Bos taurus DNA-directed RNA polymerase subunit beta (POLR1B)

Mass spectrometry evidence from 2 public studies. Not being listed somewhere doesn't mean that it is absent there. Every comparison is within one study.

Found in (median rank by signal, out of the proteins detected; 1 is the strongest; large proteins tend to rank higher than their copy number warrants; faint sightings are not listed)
• myoblasts | rank 1700 of 4800 (1 study)
• granulosa cells | rank 2500 of 4100 (1 study)

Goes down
• conventional differentiation medium vs undifferentiated myoblasts in myoblast medium, in primary bovine myoblast lines derived from skeletal muscle and expanded in culture: 2.1x (n=2)